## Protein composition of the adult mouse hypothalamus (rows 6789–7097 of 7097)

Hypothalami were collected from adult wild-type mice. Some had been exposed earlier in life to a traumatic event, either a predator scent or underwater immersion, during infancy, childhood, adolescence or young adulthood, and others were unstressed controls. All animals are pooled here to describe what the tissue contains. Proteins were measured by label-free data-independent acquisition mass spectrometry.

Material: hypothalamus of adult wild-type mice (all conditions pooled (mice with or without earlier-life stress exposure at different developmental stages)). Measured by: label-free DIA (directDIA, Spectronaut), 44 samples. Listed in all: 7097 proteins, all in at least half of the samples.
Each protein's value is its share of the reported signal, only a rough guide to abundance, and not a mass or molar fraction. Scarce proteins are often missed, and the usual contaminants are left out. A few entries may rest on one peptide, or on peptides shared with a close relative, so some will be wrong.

gene,description,abundance (ppm)
Slc25a32,Solute carrier family 25 member 32,3.3
Aff4,AF4/FMR2 family member 4,3.3
Map3k13,Mitogen-activated protein kinase kinase kinase 13,3.3
2700097O09Rik,RIKEN cDNA 2700097O09 gene,3.3
Lgals3bp,Galectin-3-binding protein,3.3
Hp,Haptoglobin,3.3
Myl11,Myosin regulatory light chain 11,3.3
Grk5,G protein-coupled receptor kinase 5,3.3
Csrp2,Cysteine and glycine-rich protein 2,3.3
C8a,Complement component C8 alpha chain,3.3
Ldb3,LIM domain-binding protein 3,3.3
Slc7a10,Asc-type amino acid transporter 1,3.3
Pop7,Ribonuclease P protein subunit p20,3.3
Ttc9c,Tetratricopeptide repeat protein 9C,3.3
Lratd1,Protein LRATD1,3.3
Ptms,Parathymosin,3.2
Matn4,Matrilin-4,3.2
Pxmp2,Peroxisomal membrane protein 2,3.2
Tpcn1,Two pore calcium channel protein 1,3.2
Myom1,Myomesin-1,3.2
Nacc2,Nucleus accumbens-associated protein 2,3.2
Pm20d1,N-fatty-acyl-amino acid synthase/hydrolase PM20D1,3.2
Ampd1,AMP deaminase 1,3.2
Ttc21b,Tetratricopeptide repeat protein 21B,3.2
Ptpru,Receptor-type tyrosine-protein phosphatase U,3.2
Hdac10,Polyamine deacetylase HDAC10,3.2
Siae,Sialate O-acetylesterase,3.2
Rps29,Small ribosomal subunit protein uS14,3.2
Szrd1,SUZ RNA-binding domain-containing,3.2
Ptprc,Receptor-type tyrosine-protein phosphatase C,3.2
Tnni2,"Troponin I, fast skeletal muscle",3.2
Niban1,Protein Niban 1,3.2
Vip,VIP peptides,3.2
Otud4,OTU domain-containing protein 4,3.2
Myl1,"Myosin light chain 1/3, skeletal muscle isoform",3.2
Xkr7,XK-related protein 7,3.2
Apoa2,Apolipoprotein A-II,3.2
Acp5,Tartrate-resistant acid phosphatase type 5,3.2
Pklr,Pyruvate kinase PKLR,3.2
Clec11a,C-type lectin domain family 11 member A,3.2
Slc22a6,Solute carrier family 22 member 6,3.2
Flrt1,Leucine-rich repeat transmembrane protein FLRT1,3.2
Cblb,E3 ubiquitin-protein ligase CBL-B,3.2
Apoc1,Apolipoprotein C-I,3.2
Aebp1,Adipocyte enhancer-binding protein 1,3.2
P01631,Ig kappa chain V-II region 26-10,3.2
Hecw1,E3 ubiquitin-protein ligase HECW1,3.2
Hk3,Hexokinase-3,3.2
Lifr,Leukemia inhibitory factor receptor,3.2
Smg7,Nonsense-mediated mRNA decay factor SMG7,3.2
Susd6,Sushi domain-containing protein 6,3.2
Agmo,Alkylglycerol monooxygenase,3.2
Ints1,Integrator complex subunit 1,3.2
Myof,Myoferlin,3.2
Rerg,Ras-related and estrogen-regulated growth inhibitor,3.2
Rsf1,Remodeling and spacing factor 1,3.2
Amotl1,Angiomotin-like protein 1,3.2
Aldh3a1,"Aldehyde dehydrogenase, dimeric NADP-preferring",3.2
Ankrd63,Ankyrin repeat domain-containing protein 63,3.2
Farp2,"FERM, ARHGEF and pleckstrin domain-containing protein 2",3.2
Acap3,"Arf-GAP with coiled-coil, ANK repeat and PH domain-containing protein",3.2
Pcm1,Pericentriolar material 1 protein,3.2
Hrc,Histidine rich calcium binding protein,3.2
Lgals3,Galectin-3,3.2
Srl,Sarcalumenin,3.2
Grin2a,"Glutamate receptor ionotropic, NMDA 2A",3.1
Slc47a1,Multidrug and toxin extrusion protein 1,3.1
Col6a1,Collagen alpha-1(VI) chain,3.1
Arhgap25,Rho GTPase-activating protein 25,3.1
Gsdmd,Gasdermin-D,3.1
Rgs3,Regulator of G-protein signaling 3,3.1
C7,Complement component C7,3.1
Gjb6,Gap junction beta-6 protein,3.1
Smad1,Mothers against decapentaplegic homolog 1,3.1
Plcd3,"1-phosphatidylinositol 4,5-bisphosphate phosphodiesterase delta-3",3.1
Gid4,Glucose-induced degradation protein 4 homolog,3.1
Panx1,Pannexin-1,3.1
Col1a2,Collagen alpha-2(I) chain,3.1
Prg2,Bone marrow proteoglycan,3.1
Tspyl2,Testis-specific Y-encoded-like protein 2,3.1
Gtpbp6,Putative GTP-binding protein 6,3.1
Serpinf1,Pigment epithelium-derived factor,3.1
Sec14l3,SEC14-like 3 (S. cerevisiae),3.1
Cybb,NADPH oxidase 2,3.1
Klk1b9,Kallikrein 1-related peptidase b9,3.1
Apcs,Serum amyloid P-component,3.1
Igkv9-120,Immunoglobulin kappa chain variable 9-120,3.1
Postn,Periostin,3.1
Thbs2,Thrombospondin-2,3.1
Fbn1,Fibrillin-1,3.1
Tomm20,Mitochondrial import receptor subunit TOM20 homolog,3.1
Tmem176b,Transmembrane protein 176B,3.1
Lcn2,Neutrophil gelatinase-associated lipocalin,3.1
Fbln2,Fibulin-2,3.1
Aspn,Asporin,3.1
Metap1,Methionine aminopeptidase 1,3.1
Surf6,Surfeit locus protein 6,3.1
Igkv12-41,Immunoglobulin kappa chain variable 12-41,3.1
Pcna,Proliferating cell nuclear antigen,3.1
Steap4,Metalloreductase STEAP4,3.1
Igkv8-28,Immunoglobulin kappa variable 8-28,3.1
Nbdy,Negative regulator of P-body association,3.1
Chil3,Chitinase-like protein 3,3.1
Cdadc1,Cytidine and dCMP deaminase domain-containing protein 1,3.1
Sfn,14-3-3 protein sigma,3.1
Dap,Death-associated protein 1,3.1
Sypl2,Synaptophysin-like protein 2,3.1
Vps37b,Vacuolar protein sorting-associated protein 37B,3.1
Msrb3,Peptide-methionine (R)-S-oxide reductase,3.1
Gvin1,Interferon-induced very large GTPase 1,3.1
Clec10a,C-type lectin domain family 10 member A,3.1
Tiam2,Rho guanine nucleotide exchange factor TIAM2,3.1
Zfand2b,AN1-type zinc finger protein 2B,3.1
Cd274,Programmed cell death 1 ligand 1,3.1
Mylk2,"Myosin light chain kinase 2, skeletal/cardiac muscle",3.1
Camp,Cathelicidin antimicrobial peptide,3.1
Tnnc2,"Troponin C, skeletal muscle",3.1
Ifit1,Antiviral innate immune response effector IFIT1,3.1
Csrp3,Cysteine and glycine-rich protein 3,3.1
Ensa,Alpha-endosulfine,3.1
Lyz2,Lysozyme C-2,3.1
Serpinb6b,"Serine (or cysteine) peptidase inhibitor, clade B, member 6b",3
Klk1b4,Kallikrein 1-related peptidase-like b4,3
Nxph4,Neurexophilin,3
Grin2d,"Glutamate receptor ionotropic, NMDA 2D",3
Ctse,Cathepsin E,3
Olfml3,Olfactomedin-like 3,3
Vwf,von Willebrand factor,3
Mcm3,DNA replication licensing factor MCM3,3
Fyco1,FYVE and coiled-coil domain-containing protein 1,3
Kirrel1,Kin of IRRE-like protein 1,3
Omd,Osteomodulin,3
Slc25a26,Mitochondrial S-adenosylmethionine carrier protein,3
Myot,Myotilin,3
Brd7,Bromodomain-containing protein 7,3
Ctsk,Cathepsin K,3
Kmt2a,Histone-lysine N-methyltransferase 2A,3
Mcc,Mutated in colorectal cancers,3
Mrpl4,Large ribosomal subunit protein uL4m,3
Ap4m1,AP-4 complex subunit mu-1,3
Lsm10,U7 snRNA-associated Sm-like protein LSm10,3
Igkv4-55,Immunoglobulin kappa variable 4-55,3
Pm20d2,Xaa-Arg dipeptidase,3
Unc79,Protein unc-79 homolog,3
Eif2ak4,eIF-2-alpha kinase GCN2,3
Ncf2,Neutrophil cytosol factor 2,3
Bpifb1,BPI fold-containing family B member 1,3
Dcpp3,Demilune cell and parotid protein 3,3
Neurl1,E3 ubiquitin-protein ligase NEURL1,3
Ckmt2,"Creatine kinase S-type, mitochondrial",3
Rai14,Ankycorbin,3
Igfals,Insulin-like growth factor-binding protein complex acid labile subunit,3
Cluap1,Clusterin-associated protein 1,3
Znf346,Zinc finger protein 346,3
Pnma8a,Paraneoplastic antigen-like protein 8A,3
Dpep1,Dipeptidase 1,3
Naglu,Alpha-N-acetylglucosaminidase,3
Chad,Chondroadherin,3
Wdr59,GATOR2 complex protein WDR59,3
Ppp1r3e,Protein phosphatase 1 regulatory subunit 3E,3
Mmp8,Neutrophil collagenase,3
Ighv1-11,Immunoglobulin heavy variable V1-11,3
Dcpp1,Demilune cell and parotid protein 1,3
Efemp1,EGF-containing fibulin-like extracellular matrix protein 1,3
Slc35d3,Solute carrier family 35 member D3,3
Abca8b,ABC-type organic anion transporter ABCA8B,3
Iigp1,Interferon-inducible GTPase 1,3
Ccdc168,Coiled-coil domain containing 168,3
Klhl13,Kelch-like protein 13,3
Rgs9,Regulator of G-protein signaling 9,3
Trim56,E3 ubiquitin-protein ligase TRIM56,3
Btd,Biotinidase,3
Casd1,N-acetylneuraminate (7)9-O-acetyltransferase,3
Lrrc49,Leucine-rich repeat-containing protein 49,3
Eif2ak2,"Interferon-induced, double-stranded RNA-activated protein kinase",3
Col1a1,Collagen alpha-1(I) chain,3
Frmpd1,FERM and PDZ domain-containing protein 1,3
Tgfbi,Transforming growth factor-beta-induced protein ig-h3,2.9
Tmem53,Transmembrane protein 53,2.9
Yy1,Transcriptional repressor protein YY1,2.9
Uri1,Unconventional prefoldin RPB5 interactor,2.9
Myh4,Myosin-4,2.9
Mbl1,Mannose-binding protein A,2.9
Ighv5-16,Immunoglobulin heavy variable 5-16,2.9
C6,Complement component C6,2.9
Ppic,Peptidyl-prolyl cis-trans isomerase C,2.9
Atp13a2,Polyamine-transporting ATPase 13A2,2.9
Psen1,Presenilin-1,2.9
Tnxb,Tenascin XB,2.9
Fhod1,FH1/FH2 domain-containing protein 1,2.9
Tmem62,Transmembrane protein 62,2.9
Itgb3,Integrin beta-3,2.9
Tcirg1,V-type proton ATPase subunit a,2.9
Zdhhc2,Palmitoyltransferase ZDHHC2,2.9
Ighv6-3,Immunoglobulin heavy variable 6-3,2.9
Igkv8-24,Immunoglobulin kappa chain variable 8-24,2.9
Sag,S-arrestin,2.9
Rhobtb3,Rho-related BTB domain-containing protein 3,2.9
Slc22a21/Slc22a5,Solute carrier family 22 member 21,2.9
Plod1,"Procollagen-lysine,2-oxoglutarate 5-dioxygenase 1",2.9
Mcm2,DNA replication licensing factor MCM2,2.9
Colec12,Collectin-12,2.9
Omp,Olfactory marker protein,2.9
Ngp,Neutrophilic granule protein,2.9
Igkv8-27,Immunoglobulin kappa chain variable 8-27,2.9
Stk11ip,Serine/threonine-protein kinase 11-interacting protein,2.9
Dhx16,Pre-mRNA-splicing factor ATP-dependent RNA helicase DHX16,2.9
Nradd,Death domain-containing membrane protein NRADD,2.9
Kcnj3,G protein-activated inward rectifier potassium channel 1,2.9
Ryr1,Ryanodine receptor 1,2.9
Spry2,Protein sprouty homolog 2,2.9
Pycr1,"Pyrroline-5-carboxylate reductase 1, mitochondrial",2.9
Sstr1,Somatostatin receptor type 1,2.9
Arid2,AT-rich interactive domain-containing protein 2,2.9
Sipa1l3,Signal-induced proliferation-associated 1-like protein 3,2.9
Pold2,DNA polymerase delta subunit 2,2.9
Iap,IgE-binding protein,2.8
Ift20,Intraflagellar transport protein 20 homolog,2.8
Klk1b16,Kallikrein 1-related peptidase b16,2.8
Elane,Neutrophil elastase,2.8
Smtn,Smoothelin,2.8
Atp11c,Phospholipid-transporting ATPase 11C,2.8
Gpam,"Glycerol-3-phosphate acyltransferase 1, mitochondrial",2.8
Wdr73,Integrator complex assembly factor WDR73,2.8
Pip5k1b,Phosphatidylinositol 4-phosphate 5-kinase type-1 beta,2.8
Tgtp2/Tgtp1,T-cell-specific guanine nucleotide triphosphate-binding protein 2,2.8
Col18a1,Collagen alpha-1(XVIII) chain,2.8
Kat2b/Kat2a,Histone acetyltransferase KAT2B,2.8
C1galt1c1,C1GALT1-specific chaperone 1,2.8
Q0VG49,Uncharacterized protein C15orf61 homolog,2.8
Synpo2,Synaptopodin-2,2.8
Taf12,Transcription initiation factor TFIID subunit 12,2.8
Fbln1,Fibulin-1,2.8
Nup42,Nucleoporin NUP42,2.8
Cox15,Heme A synthase COX15,2.8
Crocc2,Ciliary rootlet coiled-coil protein 2,2.8
Golim4,Golgi integral membrane protein 4,2.8
Sco2,"Protein SCO2 homolog, mitochondrial",2.8
Cpn1,Carboxypeptidase N catalytic chain,2.8
Ranbp17,Ran-binding protein 17,2.8
Rnd3,Rho-related GTP-binding protein RhoE,2.8
Zfand1,AN1-type zinc finger protein 1,2.8
Thbd,Thrombomodulin,2.8
Ssbp3,Single-stranded DNA-binding protein 3,2.7
Pom121,Nuclear envelope pore membrane protein POM 121,2.7
Ephb6,Ephrin type-B receptor 6,2.7
Svil,Supervillin,2.7
Stxbp2,Syntaxin-binding protein 2,2.7
Ltf,Lactotransferrin,2.7
Morc2a,ATPase MORC2A,2.7
Suds3,Sin3 histone deacetylase corepressor complex component SDS3,2.7
Anxa8,Annexin A8,2.7
Mcm3ap,Germinal-center associated nuclear protein,2.7
Mnat1,CDK-activating kinase assembly factor MAT1,2.7
Ehbp1l1,EH domain-binding protein 1-like protein 1,2.7
Rbl2,Retinoblastoma-like protein 2,2.7
Wdr4,tRNA (guanine-N(7)-)-methyltransferase non-catalytic subunit WDR4,2.7
Tbl3,Transducin beta-like protein 3,2.7
Meig1,Meiosis-expressed gene 1 protein,2.7
Dalrd3,DALR anticodon-binding domain-containing protein 3,2.7
Gbp5,Guanylate-binding protein 5,2.7
Ifi35,Interferon-induced 35 kDa protein homolog,2.7
Zhx1,Zinc fingers and homeoboxes protein 1,2.7
Lig3,DNA ligase 3,2.7
Fbxl17,F-box/LRR-repeat protein 17,2.7
Nde1,Nuclear distribution protein nudE homolog 1,2.6
Psme4,Proteasome activator complex subunit 4,2.6
P4ha2,Prolyl 4-hydroxylase subunit alpha-2,2.6
Clp1,Polyribonucleotide 5'-hydroxyl-kinase Clp1,2.6
Sergef,Secretion-regulating guanine nucleotide exchange factor,2.6
Adam9,Disintegrin and metalloproteinase domain-containing protein 9,2.6
Cstf2t,Cleavage stimulation factor subunit 2 tau variant,2.6
Plxdc1,Plexin domain-containing protein 1,2.6
Wscd1,Sialate:O-sulfotransferase 1,2.6
Rsbn1,Lysine-specific demethylase 9,2.6
Uaca,Uveal autoantigen with coiled-coil domains and ankyrin repeats,2.6
Ptpn6,Tyrosine-protein phosphatase non-receptor type 6,2.6
Slu7,Pre-mRNA-splicing factor SLU7,2.5
Ptgds,Prostaglandin-H2 D-isomerase,2.5
Pold1,DNA polymerase delta catalytic subunit,2.5
Znf318,Zinc finger protein 318,2.5
Syk,Tyrosine-protein kinase SYK,2.5
Gas6,Growth arrest-specific protein 6,2.5
Snx33,Sorting nexin-33,2.5
Epha6,Ephrin type-A receptor 6,2.5
Nop14,Nucleolar protein 14,2.5
Rfc3,Replication factor C subunit 3,2.5
Peak1,Inactive tyrosine-protein kinase PEAK1,2.5
Cry1/Cry2,Cryptochrome-1,2.5
Aqp1,Aquaporin-1,2.5
Jph1,Junctophilin-1,2.5
Tent4b,Terminal nucleotidyltransferase 4B,2.5
Brd8,Bromodomain-containing protein 8,2.5
Abcc9,ATP-binding cassette sub-family C member 9,2.4
Nfic,Nuclear factor 1 C-type,2.4
Klhl41,Kelch-like protein 41,2.4
Rab11fip4,Rab11 family-interacting protein 4,2.4
Btaf1,B-TFIID TATA-box binding protein associated factor 1,2.4
Man1c1,"alpha-1,2-Mannosidase",2.4
Atrx,Transcriptional regulator ATRX,2.4
Nsun4,5-cytosine rRNA methyltransferase NSUN4,2.4
Ggh,Gamma-glutamyl hydrolase,2.4
Rbm12b2/Rbm12b1,RNA-binding protein 12B-B,2.3
Bid,BH3-interacting domain death agonist,2.3
Ptcd1,"Pentatricopeptide repeat-containing protein 1, mitochondrial",2.3
Hmox1,Heme oxygenase 1,2.3
Gpx8,Probable glutathione peroxidase 8,2.2
Lmo7,LIM domain only 7,2.1
Tprn,Taperin,1.9